hydA (Iron hydrogenase), Clostridioides difficile [Q180F8]

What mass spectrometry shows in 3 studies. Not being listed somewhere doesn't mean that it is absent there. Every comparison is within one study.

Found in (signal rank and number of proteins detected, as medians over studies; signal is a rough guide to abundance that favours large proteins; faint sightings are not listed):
* spores | #470 of 1100 (1 study)
* cultured cells | #800 of 1500 (2 studies, 770 to 820)
* cultured cells (Clostridioides difficile with Agathobacter rectalis) | #880 of 1700 (1 study)